## soxR – Redox-sensitive transcriptional activator SoxR, Pseudomonas aeruginosa

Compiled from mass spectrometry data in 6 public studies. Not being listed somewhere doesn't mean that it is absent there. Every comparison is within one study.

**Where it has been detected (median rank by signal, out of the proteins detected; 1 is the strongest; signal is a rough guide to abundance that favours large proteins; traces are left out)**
• cultured cells (Pseudomonas aeruginosa with Pseudomonas phage WCHPA-P1): rank 1100 of 3400 (1 study)
• cultured cells: rank 2200 of 4000 (4 studies, 1900 to 2900)

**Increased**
• oxaborole-resistant mutant 5 vs wild type — Pseudomonas aeruginosa cultured in LB medium to early stationary phase — 1.6-fold (n=4)
• oxaborole-resistant mutant 11 vs wild type — Pseudomonas aeruginosa cultured in LB medium to early stationary phase — 2.1-fold (n=4)

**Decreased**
• 24 h carbon starvation (after nitrogen starvation) vs 48 h nitrogen starvation — Pseudomonas aeruginosa UCBPP-PA14 cells in MOPS minimal medium — 1.6-fold (n=4)
• nutrient-replete growth vs 48 h nitrogen starvation — Pseudomonas aeruginosa UCBPP-PA14 cells in MOPS minimal medium — 1.5-fold (n=4)